**Lysophospholipase (PLB4.5) in Candida albicans**

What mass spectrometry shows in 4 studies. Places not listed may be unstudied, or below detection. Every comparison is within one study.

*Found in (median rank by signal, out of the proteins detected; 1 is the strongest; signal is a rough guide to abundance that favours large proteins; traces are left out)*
* cultured cells: no. 2200 of 3800 (2 studies, 2100 to 2400)
* bone marrow-derived macrophages (Mus musculus with Candida albicans): no. 6200 of 9300 (1 study)

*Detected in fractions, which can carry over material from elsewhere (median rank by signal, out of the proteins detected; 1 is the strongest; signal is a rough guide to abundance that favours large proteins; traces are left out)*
* biofilm, extracellular vesicles: no. 62 of 400 (1 study)